## ZNF143, Zinc finger protein 143, Homo sapiens

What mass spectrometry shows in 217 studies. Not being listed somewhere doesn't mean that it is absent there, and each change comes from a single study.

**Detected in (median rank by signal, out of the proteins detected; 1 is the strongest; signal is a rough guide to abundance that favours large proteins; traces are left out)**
• GAMG cells: #620 of 6600 (1 study)
• LS1034 cells: #1600 of 7900 (1 study)
• 451Lu cells: #1300 of 4000 (1 study)
• skeletal muscle fibers: #1200 of 3200 (1 study)
• iPSC-derived midbrain progenitor cells: #2100 of 6700 (1 study)
• prostate cancer cells: #2500 of 8400 (2 studies, 380 to 4600)
• T-REx-293 cells: #2300 of 7100 (2 studies, 2100 to 2600)
• 2-cell embryo: #2200 of 6100 (1 study)
• RS4;11 cells: #2200 of 5800 (1 study)
• CD34+ hematopoietic stem/progenitor cells: #2500 of 7000 (1 study)
• OCI cells: #1600 of 2900 (1 study)
• OCI-AML5 cells: #2300 of 5900 (1 study)
• PL-21 cells: #2300 of 5700 (1 study)
• KG-1a cells: #2400 of 6000 (1 study)
• OCI-AML2 cells: #2400 of 6100 (1 study)
• metastatic pancreatic ductal adenocarcinoma tumor: #2600 of 7000 (1 study)
• H9 embryonic stem cells: #2100 of 4600 (1 study)
• EOL-1 cells: #2400 of 5900 (1 study)
• SKM-1 cells: #2500 of 6000 (1 study)
• CD8+ CAR-T cells: #2600 of 6400 (1 study)
• MOLT-4 cells: #2300 of 5000 (1 study)
• MOLM-13 cells: #2500 of 5800 (1 study)
• DLD-1 cells: #3100 of 8900 (3 studies, 620 to 6500)
• PLB-985 cells: #2500 of 5900 (1 study)
• MM6 cells: #2500 of 5900 (1 study)
• ML-2 cells: #2500 of 5800 (1 study)
• Ewing sarcoma cells: #2900 of 7300 (1 study)
• A2780 cells: #3000 of 7300 (1 study)
• iPSC-derived cardioids: #2400 of 4600 (1 study)
• NB4 cells: #2700 of 6000 (1 study)
• Jurkat cells: #2700 of 6100 (4 studies, 830 to 4200)
• THP-1 cells: #2800 of 6100 (3 studies, 2600 to 3300)
• KM12 cells: #2900 of 6700 (1 study)
• HFFF-TERT fibroblasts (Homo sapiens with Human betaherpesvirus 5): #2800 of 6200 (1 study)
• SIG-M5 cells: #2800 of 5800 (1 study)
• OVCAR-8 cells: #2900 of 6300 (2 studies, 2200 to 3600)
• naive T cells: #2700 of 5400 (1 study)
• OCI-AML3 cells: #2500 of 4500 (2 studies, 2000 to 2900)
• Mono-Mac-6 cells: #2900 of 6000 (1 study)
• K029A cells: #3100 of 6600 (1 study)
• prostate cancer organoids: #3200 of 7100 (1 study)
• SET-2 cells: #2900 of 5900 (1 study)
• glioma stem cells: #3200 of 7000 (1 study)
• neurons: #2900 of 5800 (1 study)
• UT-7 cells: #2900 of 5900 (1 study)
• Kasumi-1 cells: #3000 of 5900 (1 study)
• HEL92.1.7 cells: #2900 of 5800 (1 study)
• double-positive cells: #2900 of 5800 (1 study)
• memory T cells: #2900 of 5500 (1 study)
• germinal vesicle oocytes: #3000 of 6000 (1 study)
• ME-1 cells: #3000 of 5800 (1 study)
• Merkel cell carcinoma xenograft tumor (Homo sapiens with Mus musculus): #4100 of 11000 (1 study)
• KG-1 cells: #3100 of 6000 (1 study)
• SD-1 cells: #3000 of 5700 (1 study)
• embryonic stem cells: #3800 of 9000 (3 studies, 3700 to 6000)
• mammary epithelial and breast cancer cell lines: #2700 of 4300 (1 study)
• MDA-MB-231 cells: #4000 of 9500 (2 studies, 2300 to 5700)
• mesenchymal stem cells: #3700 of 7500 (1 study)
• MD55A3 cells: #3700 of 7700 (1 study)
• KMS-34 cells: #2900 of 4700 (1 study)
• AMO-1 cells: #3100 of 5300 (1 study)
• LNCaP AI cells: #3500 of 6700 (1 study)
• PANC-1 cells: #3900 of 8200 (2 studies, 3000 to 4800)
• K562 cells: #3700 of 7100 (12 studies, middle half 3100 to 4700)
• blastocyst: #3300 of 5800 (1 study)
• induced pluripotent stem cells: #3900 of 7800 (8 studies, middle half 3300 to 4500)
• GP2d cells: #3600 of 6700 (1 study)
• MM.1S cells: #3800 of 7000 (3 studies, 2800 to 3800)
• SEM cells: #4100 of 8100 (1 study)
• iPSC-derived neuronal cells: #4000 of 7600 (1 study)
• 1321N1 cells: #4700 of 11000 (1 study)
• embryoid bodies: #3900 of 7200 (1 study)
• JJN-3 cells: #4200 of 8400 (1 study)
• T-ALL cells: #4000 of 7500 (1 study)
• cerebral organoids: #3500 of 5700 (2 studies, 2900 to 4200)
• HL-60 cells: #3400 of 5500 (2 studies, 3300 to 3600)
• NT2-D1 cells: #3300 of 5000 (1 study)
• cancer cell lines: #4000 of 7300 (1 study)
• SUM159PT cells: #3600 of 5800 (2 studies, 3000 to 4200)
• NCI-H929 cells: #4400 of 8500 (1 study)
• A549-ACE2 cells: #3800 of 6300 (1 study)
• NALM-6 cells: #4300 of 8100 (1 study)
• medulloblastoma: #4300 of 8200 (1 study)
• U-937 cells: #3900 of 6500 (2 studies, 2800 to 5000)
• HCT116 cells: #4400 of 8300 (6 studies, 3700 to 6100)
• HaCaT cells (Homo sapiens with Human alphaherpesvirus 1): #3900 of 6600 (1 study)
• medulloblastoma tumor: #4400 of 8300 (1 study)
• A549-ACE2 cells (Homo sapiens with Severe acute respiratory syndrome coronavirus 2): #3900 of 6300 (1 study)
• HEK293 cells: #4200 of 7400 (16 studies, middle half 3300 to 4800)
• HMy2.C1R cells: #4300 of 7700 (1 study)
• HMC3 cells: #4400 of 8100 (2 studies, 3900 to 4800)
• skin tumor: #3900 of 6500 (1 study)
• neural progenitor cells: #4200 of 7300 (3 studies, 3200 to 4500)
• A549 cells: #4400 of 8100 (4 studies, 3200 to 5800)
• urothelial cells (Homo sapiens with BK polyomavirus): #4400 of 7500 (1 study)
• iPSC-derived neural cells: #4600 of 8300 (1 study)
• HT-1080 cells: #4800 of 8900 (1 study)
• Ramos cells: #4200 of 6700 (2 studies, 3900 to 4400)
• RC-K8 cells: #4500 of 7800 (1 study)
• HT-29 cells: #4700 of 8300 (4 studies, 3200 to 6400)
• A-498 cells: #4400 of 7400 (1 study)
• A549 cells (Homo sapiens with Human adenovirus C serotype 5): #3900 of 5600 (1 study)
• urothelial cells: #4500 of 7500 (1 study)
• iPSC-derived cardiomyocytes: #5400 of 11000 (1 study)
• colon organoids: #4500 of 7400 (1 study)
• renal proximal tubular epithelial cells (Homo sapiens with BK polyomavirus): #4500 of 7500 (1 study)
• cultured cancer cells: #4700 of 8300 (1 study)
• A549 cells (Homo sapiens with Influenza A virus): #4800 of 8600 (1 study)
• KBM-7 cells: #4500 of 7500 (1 study)
• D283 Med cells: #5100 of 9600 (1 study)
• CD4+ T cells: #4600 of 7700 (2 studies, 3900 to 5300)
• KYSE-270 cells: #4800 of 8300 (1 study)
• renal proximal tubular epithelial cells: #4600 of 7500 (1 study)
• SH-SY5Y cells: #5000 of 9000 (6 studies, 3500 to 5900)
• HAP1 cells: #4500 of 7400 (6 studies, 3100 to 6500)
• IMR-90 cells: #4900 of 8500 (1 study)
• iPSC-derived microglia: #4300 of 6500 (1 study)
• U2OS cells: #4700 of 7800 (4 studies, 3700 to 5900)
• Huh7 cells (Homo sapiens with Severe acute respiratory syndrome coronavirus 2): #4700 of 7600 (1 study)
• OCI-Ly1 cells: #4800 of 7900 (1 study)
• MIA PaCa-2 cells: #4800 of 7800 (2 studies, 3600 to 5900)
• A375 cells: #4900 of 8100 (3 studies, 3400 to 5500)
• head and neck squamous cell carcinoma tumor: #5200 of 9200 (1 study)
• 293T cells (Homo sapiens with Severe acute respiratory syndrome coronavirus 2): #4700 of 7600 (1 study)
• HEK293T cells: #4700 of 7400 (13 studies, middle half 3500 to 4800)
• Flp-In T-REx 293 cells: #5000 of 8300 (1 study)
• LM2 cells: #4600 of 7100 (1 study)
• proximal tubular epithelial cells: #4300 of 6400 (1 study)
• Ishikawa cells: #4500 of 6800 (1 study)
• HaCaT cells: #5000 of 8400 (3 studies, 4100 to 5900)
• melanoma cells: #4700 of 7400 (1 study)
• LS180 cells: #5700 of 11000 (1 study)
• articular chondrocytes: #4700 of 7200 (1 study)
• glioblastoma cells: #4700 of 7200 (1 study)
• RKO cells: #4800 of 7400 (1 study)
• 293T cells: #4900 of 7600 (1 study)
• HepG2 cells: #4900 of 7800 (3 studies, 4800 to 6600)
• OPM-2 cells: #5000 of 8100 (1 study)
• SW480 cells: #5100 of 8200 (2 studies, 4900 to 5300)
• SW620 cells: #5000 of 7900 (1 study)
• induced neurons: #5100 of 8100 (2 studies, 4200 to 6100)
• hESC-derived organoids: #4800 of 7200 (1 study)
• cultured breast cell line: #4800 of 6900 (1 study)
• SU.86.86 cells: #5100 of 7900 (1 study)
• trophectoderm-like cells: #5400 of 8600 (1 study)
• lentoid bodies: #5400 of 8700 (1 study)
• MCF7 cells: #5200 of 8000 (5 studies, 580 to 5900)
• Flp-In 293 cells: #5100 of 7700 (1 study)
• SK-MEL-147 cells: #5300 of 8000 (1 study)
• Huh7 cells: #5700 of 9200 (2 studies, 4700 to 6600)
• Calu-3 cells (Homo sapiens with Severe acute respiratory syndrome coronavirus 2): #5100 of 7400 (1 study)
• LP-1 cells: #5300 of 8100 (1 study)
• MDA-MB-468 cells: #6200 of 11000 (1 study)
• BLM cells: #5300 of 7700 (1 study)
• gastric cancer cell lines: #5200 of 7500 (1 study)
• ARPE-19 cells: #5500 of 8300 (1 study)
• LPS141 cells: #5500 of 8200 (1 study)
• foreskin fibroblasts: #5800 of 8800 (1 study)
• mobilized peripheral blood CD34+ cells: #5600 of 8300 (1 study)
• leukemic stem/progenitor cells: #5400 of 7800 (1 study)
• SNU-C5 cells: #5600 of 8000 (1 study)
• SK-MEL-28 cells: #6500 of 11000 (1 study)
• SW1463 cells: #5900 of 8600 (1 study)
• NCI-H660 cells: #6200 of 9500 (1 study)
• SNU-C5 cells (Homo sapiens with Escherichia coli): #6100 of 9100 (1 study)
• kidney tubular epithelial cells: #6200 of 9200 (1 study)

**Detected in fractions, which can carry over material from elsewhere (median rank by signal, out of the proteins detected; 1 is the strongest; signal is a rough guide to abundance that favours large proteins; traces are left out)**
• naive pluripotent stem cells, chromatin: #88 of 5600 (1 study)

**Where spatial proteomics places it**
• nucleus: NCI-H1568 cells, NCI-H1975 cells, NCI-H2009 cells, NCI-H727 cells, HEK293 cells
• nucleosol: HCC827 cells, MCF7 cells, NCI-H322 cells
• chromatin: U2OS cells, A549 cells

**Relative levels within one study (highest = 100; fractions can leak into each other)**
• haematopoietic and lymphoid cancer cell lines 100, bone cancer cell lines 77, urinary tract cancer cells 67, autonomic ganglia cancer cell lines 64, down to thyroid cancer cells 34
• CAL-51 cells 100, SUM149PT cells 73, BT-20 cells 72, MCF7 cells 72, down to T47D cells 50
• RS4;11 cells 100, PL-21 cells 89, OCI-AML5 cells 88, OCI-AML2 cells 84, down to HL-60 cells 41
• fractions of neural stem cells: nucleus 100, whole 25, cytosol 8

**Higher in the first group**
• human HCCLM3 hepatocellular carcinoma cells | TGFB1 (10 ng/mL, 48 h) vs untreated | 1.6× (n=3)
• human HEK293 cells | FLAG-UPF3A overexpression vs wild type | quantified only in UPF3A overexpression (n=4)
• human IMR90 lung fibroblasts | 8 uM Bortezomib (4 h) vs untreated, senescent cells | 1.6× (n=4)
• human MCF-7 breast cancer cells FACS-sorted from 3D spheroids | co-culture with neural progenitor cells vs spheroids alone | 1.6× (n=4)
• human SKBR3 cells | 10-fold excess cysteine vs complete medium (24 h) | 1.7× (n=3)

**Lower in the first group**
• human ASC/TERT1 adipose-derived mesenchymal stem cells carrying a control shRNA vector | osteogenic induction for 14 days vs growth medium (day 0), control shRNA cells | 1.9× (n=3)
• primary B cells isolated from human peripheral blood and cultured | EBV infection (4 days) vs uninfected | 1.9× (n=3)
• primary B cells isolated from human peripheral blood and cultured | EBV infection (7 days) vs uninfected | 1.9× (n=3)
• primary B cells isolated from human peripheral blood and cultured | EBV infection (14 days) vs uninfected | 2.1× (n=3)
• primary B cells isolated from human peripheral blood and cultured | EBV infection (28 days) vs uninfected | 2.1× (n=3)
• human HepG2 cells | PRMT6 knockout vs none, both in JMJD5 knockout cells | 1.5× (n=3)
• human HL-60 acute myeloid leukemia cells | venetoclax-azacitidine resistant subline vs parental | 3.8× (n=4)
• human HMC3 microglial cells | Torin2 (24 h) vs DMSO | 1.9× (n=3)
• induced hepatocytes differentiated from human iPSCs in culture vs human induced pluripotent stem cells | induced hepatocytes vs iPSCs, both control | 2.4× (n=5)
• H9 human embryonic stem cells differentiating into induced neurons by NGN2 induction | day 12 vs day 0 of neuronal differentiation | 1.4× (n=2)
• day-12 induced neurons derived from human H9 embryonic stem cells | ATG12 knockout vs wild type | 1.4× (n=3)
• human iPSC-derived cardiomyocytes | day 60 vs day 5 of maturation, wild type | 4.9× (n=3)
• human iPSC-derived cardiomyocytes | day 60 vs day 5 of maturation, cTnC D65A mutant | 10× (n=3)
• human induced pluripotent stem cells differentiated into keratinocytes in culture | day 17 of differentiation vs day 0 | 2× (n=5)
• human Ff-I01 iPSCs differentiated into hepatocyte-like cells in 2D culture | day 13 of differentiation vs day 0 iPSCs | 1.6× (n=3)
• human LNCaP prostate cancer cells grown as 3D organoids in matrix | apalutamide-resistant vs parental | 2.3× (n=4)
• human MDA-MB-231 breast cancer cells | palbociclib (7 days) vs DMSO, in serum-containing medium | 2.1× (n=2)
• human MDA-MB-231 breast cancer cells | palbociclib (7 days) vs DMSO, serum-free medium for the last 24 h | 2× (n=3)
• human SH-SY5Y neuroblastoma cells | differentiation for 10 days vs undifferentiated, wild type | 1.7× (n=3)
• human SKOV3-IP1 ovarian cancer cells | 500 nM decitabine vs untreated | 2.2× (n=3)
• patient-derived SU-DIPGXIII diffuse midline glioma cells | FB23-2 (8 µM, 24 h) vs DMSO | quantified only in DMSO control (n=3)
• PMA-differentiated human THP-1 macrophages vs human THP-1 cells | PMA-differentiated M0 macrophages vs undifferentiated THP-1 monocytes | 1.9× (n=3)

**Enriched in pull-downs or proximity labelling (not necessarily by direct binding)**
• biotinylated DNA pull-downs from nuclear extracts of human glioblastoma stem cells | IQGAP3 promoter region 1 DNA pull-down vs control pull-down | quantified only in promoter region 1 (n=2)
• biotinylated DNA pull-downs from nuclear extracts of human glioblastoma stem cells | IQGAP3 promoter region 2 DNA pull-down vs control pull-down | quantified only in promoter region 2 (n=2)
• chromatin immunoprecipitates from doxycycline-induced human H9-TCF7L1 embryonic stem cells | anti-FLAG (FLAG-TCF7L1) pull-down vs IgG control | 6.2× (n=3)
• anti-FLAG pull-downs from human HEK293 cells stably expressing FLAG-HA-EPOP vs anti-FLAG pull-downs from human HEK293 cells stably expressing FLAG-HA-GFP | EPOP wild-type pull-down vs GFP alone | 2.7× (n=4)
• anti-FLAG pull-downs from human HEK293 cells stably expressing FLAG-HA-EPOP vs anti-FLAG pull-downs from human HEK293 cells stably expressing FLAG-HA-GFP | EPOP L40A pull-down vs GFP alone | 4× (n=4)
• streptavidin pull-downs of biotinylated proteins from human HEK293T cells expressing miniTurbo fusions | MAFG miniTurbo pull-down (DMSO) vs NLS-miniTurbo control | quantified only in MAFG DMSO (n=2)
• neutravidin pull-downs of biotinylated proteins from human NB4 cells expressing BirA ligase | C/EBPα p42-BirA vs BirA alone | 4.4× (n=8)
• neutravidin pull-downs of biotinylated proteins from human NB4 cells expressing BirA ligase | C/EBPα p30-BirA vs BirA alone | 5.2× (n=4)

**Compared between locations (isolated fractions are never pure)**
• Homo sapiens CD4+ T cells | nucleus vs cytosol, resting cells | 9.4× higher (n=3)
• Homo sapiens HEK293F cells | nuclear fraction vs cytoplasmic fraction | quantified only in nucleus input (n=4)
• Homo sapiens | HT-29 cells vs iPSCs | 1.5× lower (n=3)
• human neural stem cells | nucleus vs whole cell input | 3.8× higher (n=4)
• human neural stem cells | nucleus vs cytosol | 12× higher (n=4)
• Homo sapiens | RKO cells vs iPSCs | 2× lower (n=3)

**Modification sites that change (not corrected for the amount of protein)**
• K396 acetylation (P52747): human HAP1 cells | HDAC3 knockout with catalytically inactive HDAC3 vs wild type | 1.3× higher (n=3)
• T322 phosphorylation (P52747): human BL-2 Burkitt lymphoma cells | 30 min anti-IgM stimulation vs unstimulated, both with DMSO solvent | 5.4× lower (n=2)
• T352 phosphorylation (P52747): human BL-2 Burkitt lymphoma cells | 30 min anti-IgM stimulation vs unstimulated, both with DMSO solvent | 2.7× lower (n=2)